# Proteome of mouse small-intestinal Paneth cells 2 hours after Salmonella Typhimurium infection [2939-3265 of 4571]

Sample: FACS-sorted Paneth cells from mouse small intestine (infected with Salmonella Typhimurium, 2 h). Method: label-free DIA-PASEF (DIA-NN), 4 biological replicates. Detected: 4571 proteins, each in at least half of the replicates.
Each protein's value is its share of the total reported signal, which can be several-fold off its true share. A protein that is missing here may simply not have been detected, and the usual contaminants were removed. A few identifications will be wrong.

2939. Itch E3 ubiquitin-protein ligase Itchy [Q8C863]  21 ppm
2940. Iqsec1 IQ motif and SEC7 domain-containing protein 1 [Q8R0S2]  21 ppm
2941. Hspa14 Heat shock 70 kDa protein 14 [Q99M31]  21 ppm
2942. A4gnt Alpha-1,4-N-acetylglucosaminyltransferase [Q14BT6]  21 ppm
2943. Mrpl27 Large ribosomal subunit protein bL27m [Q99N92]  21 ppm
2944. Etv6 Transcription factor ETV6 [P97360]  21 ppm
2945. Slc26a2 Sulfate transporter [Q62273]  21 ppm
2946. Nup54 Nuclear pore complex protein Nup54 [Q8BTS4]  21 ppm
2947. Ftsj3 pre-rRNA 2'-O-ribose RNA methyltransferase FTSJ3 [Q9DBE9]  21 ppm
2948. Trappc13 Trafficking protein particle complex subunit 13 [Q3TIR1]  21 ppm
2949. Stk38 Serine/threonine-protein kinase 38 [Q91VJ4]  21 ppm
2950. Enpp1 Ectonucleotide pyrophosphatase/phosphodiesterase family member 1 [P06802]  21 ppm
2951. Lage3 EKC/KEOPS complex subunit Lage3 [Q9CR70]  21 ppm
2952. Map2k4 Dual specificity mitogen-activated protein kinase kinase 4 [P47809]  21 ppm
2953. Brix1 Ribosome biogenesis protein BRX1 homolog [Q9DCA5]  21 ppm
2954. Ppp1r8 Nuclear inhibitor of protein phosphatase 1 [Q8R3G1]  21 ppm
2955. Nbeal2 Neurobeachin-like protein 2 [Q6ZQA0]  21 ppm
2956. C2cd4c C2 calcium-dependent domain-containing protein 4C [Q5HZI2]  21 ppm
2957. Ptdss1 Phosphatidylserine synthase 1 [Q99LH2]  21 ppm
2958. Alg1 Chitobiosyldiphosphodolichol beta-mannosyltransferase [Q921Q3]  21 ppm
2959. Cwh43 PGAP2-interacting protein [Q91YL7]  21 ppm
2960. Pfkfb2 6-phosphofructo-2-kinase/fructose-2,6-bisphosphatase 2 [P70265]  21 ppm
2961. Eif2d Eukaryotic translation initiation factor 2D [Q61211]  21 ppm
2962. Ythdc1 YTH domain-containing protein 1 [E9Q5K9]  21 ppm
2963. Gnl2 Nucleolar GTP-binding protein 2 [Q99LH1]  21 ppm
2964. Pwp1 Periodic tryptophan protein 1 homolog [Q99LL5]  21 ppm
2965. Fxyd3 FXYD domain-containing ion transport regulator 3 [Q61835]  21 ppm
2966. Apob Apolipoprotein B-100 [E9Q414]  21 ppm
2967. Paip2b Polyadenylate-binding protein-interacting protein 2B [Q91W45]  21 ppm
2968. Tox4 TOX high mobility group box family member 4 [Q8BU11]  21 ppm
2969. Uqcc2 Ubiquinol-cytochrome c reductase complex assembly factor 2 [Q9CQY6]  21 ppm
2970. Mrpl39 Large ribosomal subunit protein mL39 [Q9JKF7]  21 ppm
2971. Uap1l1 UDP-N-acetylhexosamine pyrophosphorylase-like protein 1 [Q3TW96]  21 ppm
2972. Tjp3 Tight junction protein ZO-3 [Q9QXY1]  21 ppm
2973. Pum1 Pumilio homolog 1 [Q80U78]  21 ppm
2974. Iscu Iron-sulfur cluster assembly enzyme ISCU [Q9D7P6]  21 ppm
2975. Rock2 Rho-associated protein kinase 2 [P70336]  21 ppm
2976. Snx15 Sorting nexin-15 [Q91WE1]  21 ppm
2977. Arl6ip1 ADP-ribosylation factor-like protein 6-interacting protein 1 [Q9JKW0]  21 ppm
2978. Znf638 Zinc finger protein 638 [Q61464]  21 ppm
2979. Ndufa3 NADH dehydrogenase [ubiquinone] 1 alpha subcomplex subunit 3 [Q9CQ91]  21 ppm
2980. Bax Apoptosis regulator BAX [Q07813]  21 ppm
2981. Fnbp1l Formin-binding protein 1-like [Q8K012]  21 ppm
2982. Nfyc Nuclear transcription factor Y subunit gamma [P70353]  21 ppm
2983. Vdac3 Non-selective voltage-gated ion channel VDAC3 [Q60931]  21 ppm
2984. Tcaf2 TRPM8 channel-associated factor 2 [Q921K8]  21 ppm
2985. Flii Protein flightless-1 homolog [Q9JJ28]  21 ppm
2986. Exoc2 Exocyst complex component 2 [Q9D4H1]  21 ppm
2987. Ovca2 Esterase OVCA2 [Q9D7E3]  21 ppm
2988. Fblim1 Filamin-binding LIM protein 1 [Q71FD7]  21 ppm
2989. Ppp4r3a Serine/threonine-protein phosphatase 4 regulatory subunit 3A [Q6P2K6]  21 ppm
2990. Edem3 ER degradation-enhancing alpha-mannosidase-like protein 3 [Q2HXL6]  21 ppm
2991. Sympk Symplekin [Q80X82]  21 ppm
2992. Lig1 DNA ligase 1 [P37913]  21 ppm
2993. Rela Transcription factor p65 [Q04207]  21 ppm
2994. Rsl24d1 Probable ribosome biogenesis protein RLP24 [Q99L28]  21 ppm
2995. Bag5 BAG family molecular chaperone regulator 5 [Q8CI32]  21 ppm
2996. Exoc4 Exocyst complex component 4 [O35382]  21 ppm
2997. Cyp4f14 Leukotriene-B4 omega-hydroxylase 3 [Q9EP75]  21 ppm
2998. Tom1 Target of Myb1 membrane trafficking protein [O88746]  21 ppm
2999. Gbe1 1,4-alpha-glucan-branching enzyme [Q9D6Y9]  21 ppm
3000. Wdr11 WD repeat-containing protein 11 [Q8K1X1]  21 ppm
3001. Mrpl15 Large ribosomal subunit protein uL15m [Q9CPR5]  21 ppm
3002. Nfkb1 Nuclear factor NF-kappa-B p105 subunit [P25799]  21 ppm
3003. Ergic2 Endoplasmic reticulum-Golgi intermediate compartment protein 2 [Q9CR89]  21 ppm
3004. Mrps28 Small ribosomal subunit protein bS1m [Q9CY16]  21 ppm
3005. Fut4 Alpha-(1,3)-fucosyltransferase 4 [Q11127]  21 ppm
3006. Slc27a1 Long-chain fatty acid transport protein 1 [Q60714]  21 ppm
3007. Efr3a Protein EFR3 homolog A [Q8BG67]  21 ppm
3008. Isoc2a Isochorismatase domain-containing protein 2A [P85094]  21 ppm
3009. Arhgef1 Rho guanine nucleotide exchange factor 1 [Q61210]  21 ppm
3010. Exoc8 Exocyst complex component 8 [Q6PGF7]  20 ppm
3011. Ifi30 Gamma-interferon-inducible lysosomal thiol reductase [Q9ESY9]  20 ppm
3012. Slc35c1 GDP-fucose transporter 1 [Q8BLX4]  20 ppm
3013. Gucy2c Guanylyl cyclase C [Q3UWA6]  20 ppm
3014. Dmd Dystrophin [P11531]  20 ppm
3015. Xpot Exportin-T [Q9CRT8]  20 ppm
3016. Ints9 Integrator complex subunit 9 [Q8K114]  20 ppm
3017. Svil Supervillin [Q8K4L3]  20 ppm
3018. Qrich1 Transcriptional regulator QRICH1 [Q3UA37]  20 ppm
3019. Psap Prosaposin [Q61207]  20 ppm
3020. Elp4 Elongator complex protein 4 [Q9ER73]  20 ppm
3021. Mtnd1 NADH-ubiquinone oxidoreductase chain 1 [P03888]  20 ppm
3022. Rhot1 Mitochondrial Rho GTPase 1 [Q8BG51]  20 ppm
3023. Ascc2 Activating signal cointegrator 1 complex subunit 2 [Q91WR3]  20 ppm
3024. Anapc1 Anaphase-promoting complex subunit 1 [P53995]  20 ppm
3025. Nop14 Nucleolar protein 14 [Q8R3N1]  20 ppm
3026. Rbm4 RNA-binding protein 4 [Q8C7Q4]  20 ppm
3027. Stx8 Syntaxin-8 [O88983]  20 ppm
3028. Pml Protein PML [Q60953]  20 ppm
3029. Acot1 Acyl-coenzyme A thioesterase 1 [O55137]  20 ppm
3030. Znf326 DBIRD complex subunit ZNF326 [O88291]  20 ppm
3031. Tsc2 Tuberin [Q61037]  20 ppm
3032. Mrpl38 Large ribosomal subunit protein mL38 [Q8K2M0]  20 ppm
3033. Ccdc86 Coiled-coil domain-containing protein 86 [Q9JJ89]  20 ppm
3034. Ubr5 E3 ubiquitin-protein ligase UBR5 [Q80TP3]  20 ppm
3035. Sphk2 Sphingosine kinase 2 [Q9JIA7]  20 ppm
3036. Ppp1r10 Serine/threonine-protein phosphatase 1 regulatory subunit 10 [Q80W00]  20 ppm
3037. Dnaja4 DnaJ homolog subfamily A member 4 [Q9JMC3]  20 ppm
3038. Shroom2 Protein Shroom2 [A2ALU4]  20 ppm
3039. Ibtk Inhibitor of Bruton tyrosine kinase [Q6ZPR6]  20 ppm
3040. Polr1c DNA-directed RNA polymerases I and III subunit RPAC1 [P52432]  20 ppm
3041. Parn Poly(A)-specific ribonuclease PARN [Q8VDG3]  20 ppm
3042. Uckl1 Uridine-cytidine kinase-like 1 [Q91YL3]  20 ppm
3043. Tns3 Tensin-3 [Q5SSZ5]  20 ppm
3044. Otud6b Deubiquitinase OTUD6B [Q8K2H2]  20 ppm
3045. Capn9 Calpain-9 [Q9D805]  20 ppm
3046. Fam120c Constitutive coactivator of PPAR-gamma-like protein 2 [Q8C3F2]  20 ppm
3047. Psmg1 Proteasome assembly chaperone 1 [Q9JK23]  20 ppm
3048. Nisch Nischarin [Q80TM9]  20 ppm
3049. Ttc1 Tetratricopeptide repeat protein 1 [Q91Z38]  20 ppm
3050. Camk2b Calcium/calmodulin-dependent protein kinase type II subunit beta [P28652]  20 ppm
3051. Pum2 Pumilio homolog 2 [Q80U58]  20 ppm
3052. Lamb1 Laminin subunit beta-1 [P02469]  20 ppm
3053. Vill Villin-like protein [Q91YD6]  20 ppm
3054. Abhd12 Lysophosphatidylserine lipase ABHD12 [Q99LR1]  20 ppm
3055. Nck2 Cytoplasmic protein NCK2 [O55033]  20 ppm
3056. Wdr46 WD repeat-containing protein 46 [Q9Z0H1]  20 ppm
3057. Cnpy4 Protein canopy homolog 4 [Q8BQ47]  20 ppm
3058. Clip2 CAP-Gly domain-containing linker protein 2 [Q9Z0H8]  20 ppm
3059. Sh2d4a SH2 domain-containing protein 4A [Q9D7V1]  20 ppm
3060. Cldn4 Claudin-4 [O35054]  20 ppm
3061. Prodh Proline dehydrogenase 1, mitochondrial [Q9WU79]  20 ppm
3062. Focad Focadhesin [A2AKG8]  20 ppm
3063. Smc2 Structural maintenance of chromosomes protein 2 [Q8CG48]  20 ppm
3064. Vps13b Intermembrane lipid transfer protein VPS13B [Q80TY5]  20 ppm
3065. Parp12 Protein mono-ADP-ribosyltransferase PARP12 [Q8BZ20]  20 ppm
3066. Alg6 Dolichyl pyrophosphate Man9GlcNAc2 alpha-1,3-glucosyltransferase [Q3TAE8]  20 ppm
3067. Sec22a Vesicle-trafficking protein SEC22a [Q8BH47]  20 ppm
3068. Ears2 Nondiscriminating glutamyl-tRNA synthetase EARS2, mitochondrial [Q9CXJ1]  20 ppm
3069. Stam Signal transducing adapter molecule 1 [P70297]  20 ppm
3070. Phactr4 Phosphatase and actin regulator 4 [Q501J7]  20 ppm
3071. Lig3 DNA ligase 3 [P97386]  20 ppm
3072. Dip2b Disco-interacting protein 2 homolog B [Q3UH60]  20 ppm
3073. Ints7 Integrator complex subunit 7 [Q7TQK1]  20 ppm
3074. Tcf7l2 Transcription factor 7-like 2 [Q924A0]  20 ppm
3075. Rtf1 RNA polymerase-associated protein RTF1 homolog [A2AQ19]  20 ppm
3076. Nvl Nuclear valosin-containing protein-like [Q9DBY8]  20 ppm
3077. Rfc3 Replication factor C subunit 3 [Q8R323]  20 ppm
3078. Chp1 Calcineurin B homologous protein 1 [P61022]  20 ppm
3079. Dcaf8 DDB1- and CUL4-associated factor 8 [Q8N7N5]  20 ppm
3080. Baiap2l2 BAR/IMD domain-containing adapter protein 2-like 2 [Q80Y61]  20 ppm
3081. Wapl Wings apart-like protein homolog [Q65Z40]  20 ppm
3082. Yap1 Transcriptional coactivator YAP1 [P46938]  20 ppm
3083. Oas1a 2'-5'-oligoadenylate synthase 1A [P11928]  20 ppm
3084. Abcb6 ATP-binding cassette sub-family B member 6 [Q9DC29]  19 ppm
3085. Nfu1 NFU1 iron-sulfur cluster scaffold homolog, mitochondrial [Q9QZ23]  19 ppm
3086. Cdhr2 Cadherin-related family member 2 [E9Q7P9]  19 ppm
3087. Htt Huntingtin [P42859]  19 ppm
3088. Ush1c Harmonin [Q9ES64]  19 ppm
3089. Gnl1 Guanine nucleotide-binding protein-like 1 [P36916]  19 ppm
3090. Faah Fatty-acid amide hydrolase 1 [O08914]  19 ppm
3091. Cnnm4 Metal transporter CNNM4 [Q69ZF7]  19 ppm
3092. Rpp25l Ribonuclease P protein subunit p25-like protein [Q99JH1]  19 ppm
3093. Rpa2 Replication protein A 32 kDa subunit [Q62193]  19 ppm
3094. Lmbrd2 G-protein coupled receptor-associated protein LMBRD2 [Q8C561]  19 ppm
3095. Chid1 Chitinase domain-containing protein 1 [Q922Q9]  19 ppm
3096. Add1 Alpha-adducin [Q9QYC0]  19 ppm
3097. Oard1 ADP-ribose glycohydrolase OARD1 [Q8R5F3]  19 ppm
3098. Exosc3 Exosome complex component RRP40 [Q7TQK4]  19 ppm
3099. Mrps15 Small ribosomal subunit protein uS15m [Q9DC71]  19 ppm
3100. Dap3 Small ribosomal subunit protein mS29 [Q9ER88]  19 ppm
3101. Irf2bp1 Interferon regulatory factor 2-binding protein 1 [Q8R3Y8]  19 ppm
3102. Fnta Protein farnesyltransferase/geranylgeranyltransferase type-1 subunit alpha [Q61239]  19 ppm
3103. Kdm1a Lysine-specific histone demethylase 1A [Q6ZQ88]  19 ppm
3104. Ptgfrn Prostaglandin F2 receptor negative regulator [Q9WV91]  19 ppm
3105. Vps53 Vacuolar protein sorting-associated protein 53 homolog [Q8CCB4]  19 ppm
3106. Carnmt1 Carnosine N-methyltransferase [Q80UY1]  19 ppm
3107. Rbm27 RNA-binding protein 27 [Q5SFM8]  19 ppm
3108. Rp2 Protein XRP2 [Q9EPK2]  19 ppm
3109. Pdzd11 PDZ domain-containing protein 11 [Q9CZG9]  19 ppm
3110. Tbc1d17 TBC1 domain family member 17 [Q8BYH7]  19 ppm
3111. Uqcrh Cytochrome b-c1 complex subunit 6, mitochondrial [P99028]  19 ppm
3112. Zc3h4 Zinc finger CCCH domain-containing protein 4 [Q6ZPZ3]  19 ppm
3113. Traf4 TNF receptor-associated factor 4 [Q61382]  19 ppm
3114. Ate1 Arginyl-tRNA--protein transferase 1 [Q9Z2A5]  19 ppm
3115. Paox Peroxisomal N(1)-acetyl-spermine/spermidine oxidase [Q8C0L6]  19 ppm
3116. Mlst8 Target of rapamycin complex subunit LST8 [Q9DCJ1]  19 ppm
3117. Ylpm1 YLP motif-containing protein 1 [Q9R0I7]  19 ppm
3118. Atxn10 Ataxin-10 [P28658]  19 ppm
3119. Tom1l2 TOM1-like protein 2 [Q5SRX1]  19 ppm
3120. Nmi N-myc-interactor [O35309]  19 ppm
3121. Utp18 U3 small nucleolar RNA-associated protein 18 homolog [Q5SSI6]  19 ppm
3122. Gnaq Guanine nucleotide-binding protein G(q) subunit alpha [P21279]  19 ppm
3123. Iba57 Iron-sulfur cluster assembly factor IBA57, mitochondrial [Q8CAK1]  19 ppm
3124. Nup188 Nucleoporin NUP188 [Q6ZQH8]  19 ppm
3125. Eps8l3 Epidermal growth factor receptor kinase substrate 8-like protein 3 [Q91WL0]  19 ppm
3126. Ranbp9 Ran-binding protein 9 [P69566]  19 ppm
3127. Acad11 Acyl-CoA dehydrogenase family member 11 [Q80XL6]  19 ppm
3128. Ppp2r5e Serine/threonine-protein phosphatase 2A 56 kDa regulatory subunit epsilon isoform [Q61151]  19 ppm
3129. Pxk PX domain-containing protein kinase-like protein [Q8BX57]  19 ppm
3130. Wtap Pre-mRNA-splicing regulator WTAP [Q9ER69]  19 ppm
3131. Slc25a20 Mitochondrial carnitine/acylcarnitine carrier protein [Q9Z2Z6]  19 ppm
3132. Tmem209 Transmembrane protein 209 [Q8BRG8]  19 ppm
3133. Mlycd Malonyl-CoA decarboxylase, mitochondrial [Q99J39]  19 ppm
3134. Trpm4 Transient receptor potential cation channel subfamily M member 4 [Q7TN37]  19 ppm
3135. Dcaf5 DDB1- and CUL4-associated factor 5 [Q80T85]  19 ppm
3136. Mapk14 Mitogen-activated protein kinase 14 [P47811]  19 ppm
3137. Nherf2 Na(+)/H(+) exchange regulatory cofactor NHE-RF2 [Q9JHL1]  19 ppm
3138. Prpf38b Pre-mRNA-splicing factor 38B [Q80SY5]  19 ppm
3139. Mms19 MMS19 nucleotide excision repair protein homolog [Q9D071]  19 ppm
3140. Pde2a cGMP-dependent 3',5'-cyclic phosphodiesterase [Q922S4]  19 ppm
3141. Mrpl37 Large ribosomal subunit protein mL37 [Q921S7]  19 ppm
3142. Rars2 Probable arginine--tRNA ligase, mitochondrial [Q3U186]  19 ppm
3143. Rnf213 E3 ubiquitin-protein ligase RNF213 [E9Q555]  19 ppm
3144. Casc3 Protein CASC3 [Q8K3W3]  19 ppm
3145. Eps15l1 Epidermal growth factor receptor substrate 15-like 1 [Q60902]  19 ppm
3146. Ube4b Ubiquitin conjugation factor E4 B [Q9ES00]  19 ppm
3147. Plekha7 Pleckstrin homology domain-containing family A member 7 [Q3UIL6]  19 ppm
3148. Map4 Microtubule-associated protein 4 [P27546]  18 ppm
3149. Pcsk1 Neuroendocrine convertase 1 [P63239]  18 ppm
3150. Galnt10 Polypeptide N-acetylgalactosaminyltransferase 10 [Q6P9S7]  18 ppm
3151. Timm29 Mitochondrial import inner membrane translocase subunit Tim29 [Q8BGX2]  18 ppm
3152. Cwc27 Spliceosome-associated protein CWC27 homolog [Q3TKY6]  18 ppm
3153. Vamp7 Vesicle-associated membrane protein 7 [P70280]  18 ppm
3154. Mafk Transcription factor MafK [Q61827]  18 ppm
3155. Yy1 Transcriptional repressor protein YY1 [Q00899]  18 ppm
3156. Xab2 Pre-mRNA-splicing factor SYF1 [Q9DCD2]  18 ppm
3157. Ighg1 Ig gamma-1 chain C region secreted form [P01868]  18 ppm
3158. Apobec3 DNA dC->dU-editing enzyme APOBEC-3 [Q99J72]  18 ppm
3159. Rps6kb1 Ribosomal protein S6 kinase beta-1 [Q8BSK8]  18 ppm
3160. Bcar1 Breast cancer anti-estrogen resistance protein 1 [Q61140]  18 ppm
3161. Scyl3 Protein-associating with the carboxyl-terminal domain of ezrin [Q9DBQ7]  18 ppm
3162. Xrn1 5'-3' exoribonuclease 1 [P97789]  18 ppm
3163. Gtf3c5 General transcription factor 3C polypeptide 5 [Q8R2T8]  18 ppm
3164. Rabep2 Rab GTPase-binding effector protein 2 [Q91WG2]  18 ppm
3165. Amacr Alpha-methylacyl-CoA racemase [O09174]  18 ppm
3166. Pdcd11 Protein RRP5 homolog [Q6NS46]  18 ppm
3167. Mrpl18 Large ribosomal subunit protein uL18m [Q9CQL5]  18 ppm
3168. Wnk2 Serine/threonine-protein kinase WNK2 [Q3UH66]  18 ppm
3169. Ccdc134 Coiled-coil domain-containing protein 134 [Q8C7V8]  18 ppm
3170. Nelfa Negative elongation factor A [Q8BG30]  18 ppm
3171. Aqp1 Aquaporin-1 [Q02013]  18 ppm
3172. Hectd3 E3 ubiquitin-protein ligase HECTD3 [Q3U487]  18 ppm
3173. Rpa1 Replication protein A 70 kDa DNA-binding subunit [Q8VEE4]  18 ppm
3174. Hsdl1 Inactive hydroxysteroid dehydrogenase-like protein 1 [Q8BTX9]  18 ppm
3175. Keap1 Kelch-like ECH-associated protein 1 [Q9Z2X8]  18 ppm
3176. Arid1a AT-rich interactive domain-containing protein 1A [A2BH40]  18 ppm
3177. Cox15 Heme A synthase COX15 [Q8BJ03]  18 ppm
3178. Tsnax Translin-associated protein X [Q9QZE7]  18 ppm
3179. Adnp Activity-dependent neuroprotector homeobox protein [Q9Z103]  18 ppm
3180. Clmn Calmin [Q8C5W0]  18 ppm
3181. Nfx1 Transcriptional repressor NF-X1 [B1AY10]  18 ppm
3182. Shc1 SHC-transforming protein 1 [P98083]  18 ppm
3183. Inppl1 Phosphatidylinositol 3,4,5-trisphosphate 5-phosphatase 2 [Q6P549]  18 ppm
3184. Pbrm1 Protein polybromo-1 [Q8BSQ9]  18 ppm
3185. Sntb2 Beta-2-syntrophin [Q61235]  18 ppm
3186. Rap1gap2 Rap1 GTPase-activating protein 2 [Q5SVL6]  18 ppm
3187. L2hgdh L-2-hydroxyglutarate dehydrogenase, mitochondrial [Q91YP0]  18 ppm
3188. Mov10 Putative helicase MOV-10 [P23249]  18 ppm
3189. Cstf3 Cleavage stimulation factor subunit 3 [Q99LI7]  18 ppm
3190. Cdk4 Cyclin-dependent kinase 4 [P30285]  18 ppm
3191. Tap2 Antigen peptide transporter 2 [P36371]  18 ppm
3192. Sugp1 SURP and G-patch domain-containing protein 1 [Q8CH02]  18 ppm
3193. Mix23 Protein MIX23 [Q8R3Q6]  18 ppm
3194. Uevld Ubiquitin-conjugating enzyme E2 variant 3 [Q3U1V6]  18 ppm
3195. Tcf12 Transcription factor 12 [Q61286]  18 ppm
3196. Vav1 Proto-oncogene vav [P27870]  18 ppm
3197. Hddc2 5'-deoxynucleotidase HDDC2 [Q3SXD3]  18 ppm
3198. Pex14 Peroxisomal membrane protein PEX14 [Q9R0A0]  18 ppm
3199. Stk4 Serine/threonine-protein kinase 4 [Q9JI11]  18 ppm
3200. Smyd5 Protein-lysine N-trimethyltransferase SMYD5 [Q3TYX3]  18 ppm
3201. Stat2 Signal transducer and activator of transcription 2 [Q9WVL2]  18 ppm
3202. Mrpl58 Large ribosomal subunit protein mL62 [Q8R035]  18 ppm
3203. Agpat4 1-acyl-sn-glycerol-3-phosphate acyltransferase delta [Q8K4X7]  18 ppm
3204. Rrp15 RRP15-like protein [Q9CYX7]  18 ppm
3205. Clcn3 H(+)/Cl(-) exchange transporter 3 [P51791]  18 ppm
3206. Vipas39 Spermatogenesis-defective protein 39 homolog [Q8BGQ1]  18 ppm
3207. Dach1 Dachshund homolog 1 [Q9QYB2]  18 ppm
3208. Strbp Spermatid perinuclear RNA-binding protein [Q91WM1]  18 ppm
3209. Akap10 A-kinase anchor protein 10, mitochondrial [O88845]  18 ppm
3210. Nt5c2 Cytosolic purine 5'-nucleotidase [Q3V1L4]  18 ppm
3211. Tmem30b Cell cycle control protein 50B [Q8BHG3]  18 ppm
3212. Ube4a Ubiquitin conjugation factor E4 A [E9Q735]  18 ppm
3213. Comtd1 Catechol O-methyltransferase domain-containing protein 1 [Q8BIG7]  18 ppm
3214. Chmp1b1 Charged multivesicular body protein 1B1 [Q99LU0]  18 ppm
3215. Ngdn Neuroguidin [Q9DB96]  18 ppm
3216. Riox2 Ribosomal oxygenase 2 [Q8CD15]  18 ppm
3217. Arhgef7 Rho guanine nucleotide exchange factor 7 [Q9ES28]  18 ppm
3218. Micu2 Calcium uptake protein 2, mitochondrial [Q8CD10]  18 ppm
3219. Wdr48 WD repeat-containing protein 48 [Q8BH57]  18 ppm
3220. Abcb10 ATP-binding cassette sub-family B member 10, mitochondrial [Q9JI39]  18 ppm
3221. Slc44a1 Choline transporter-like protein 1 [Q6X893]  18 ppm
3222. Epm2aip1 EPM2A-interacting protein 1 [Q8VEH5]  18 ppm
3223. Mettl1 tRNA (guanine-N(7)-)-methyltransferase [Q9Z120]  18 ppm
3224. Ctu2 Cytoplasmic tRNA 2-thiolation protein 2 [Q3U308]  18 ppm
3225. Dock1 Dedicator of cytokinesis protein 1 [Q8BUR4]  18 ppm
3226. Rpap3 RNA polymerase II-associated protein 3 [Q9D706]  18 ppm
3227. Pgam5 Serine/threonine-protein phosphatase PGAM5, mitochondrial [Q8BX10]  18 ppm
3228. Tifa TRAF-interacting protein with FHA domain-containing protein A [Q793I8]  18 ppm
3229. Ralgapb Ral GTPase-activating protein subunit beta [Q8BQZ4]  18 ppm
3230. Crnkl1 Crooked neck-like protein 1 [P63154]  18 ppm
3231. Ankrd22 Ankyrin repeat domain-containing protein 22 [Q9D3J5]  18 ppm
3232. Snx4 Sorting nexin-4 [Q91YJ2]  18 ppm
3233. Mrm3 rRNA methyltransferase 3, mitochondrial [Q5ND52]  18 ppm
3234. Sigirr Single Ig IL-1-related receptor [Q9JLZ8]  18 ppm
3235. Smpd4 Sphingomyelin phosphodiesterase 4 [Q6ZPR5]  18 ppm
3236. Synrg Synergin gamma [Q5SV85]  18 ppm
3237. Eif2ak3 Eukaryotic translation initiation factor 2-alpha kinase 3 [Q9Z2B5]  18 ppm
3238. Eps15 Epidermal growth factor receptor substrate 15 [P42567]  18 ppm
3239. Rft1 Man(5)GlcNAc(2)-PP-dolichol translocation protein RFT1 [Q8C3B8]  18 ppm
3240. Hnf4a Hepatocyte nuclear factor 4-alpha [P49698]  18 ppm
3241. Snx27 Sorting nexin-27 [Q3UHD6]  18 ppm
3242. Anxa6 Annexin A6 [P14824]  18 ppm
3243. Tmbim6 Bax inhibitor 1 [Q9D2C7]  18 ppm
3244. Dut Deoxyuridine 5'-triphosphate nucleotidohydrolase [Q9CQ43]  18 ppm
3245. Nelfb Negative elongation factor B [Q8C4Y3]  18 ppm
3246. Pgap1 GPI inositol-deacylase [Q3UUQ7]  18 ppm
3247. Rab22a Ras-related protein Rab-22A [P35285]  18 ppm
3248. Ddx27 Probable ATP-dependent RNA helicase DDX27 [Q921N6]  17 ppm
3249. Cfap20 Cilia- and flagella-associated protein 20 [Q8BTU1]  17 ppm
3250. Trir Telomerase RNA component interacting RNase [Q9D735]  17 ppm
3251. Dpagt1 UDP-N-acetylglucosamine--dolichyl-phosphate N-acetylglucosaminephosphotransferase [P42867]  17 ppm
3252. Zpr1 Zinc finger protein ZPR1 [Q62384]  17 ppm
3253. Vcpip1 Deubiquitinating protein VCPIP1 [Q8CDG3]  17 ppm
3254. Mtus1 Microtubule-associated tumor suppressor 1 homolog [Q5HZI1]  17 ppm
3255. A1cf APOBEC1 complementation factor [Q5YD48]  17 ppm
3256. Tyk2 Non-receptor tyrosine-protein kinase TYK2 [Q9R117]  17 ppm
3257. Rab9a Ras-related protein Rab-9A [Q9R0M6]  17 ppm
3258. Cpq Carboxypeptidase Q [Q9WVJ3]  17 ppm
3259. Gramd2b GRAM domain-containing protein 2B [Q6PEM6]  17 ppm
3260. Fdx1 Adrenodoxin, mitochondrial [P46656]  17 ppm
3261. Bckdk Branched-chain alpha-ketoacid dehydrogenase kinase [O55028]  17 ppm
3262. Ric8a Chaperone Ric-8A [Q3TIR3]  17 ppm
3263. Clpx ATP-dependent clpX-like chaperone, mitochondrial [Q9JHS4]  17 ppm
3264. Pus7 Pseudouridylate synthase 7 homolog [Q91VU7]  17 ppm
3265. Rbm15 RNA-binding protein 15 [Q0VBL3]  17 ppm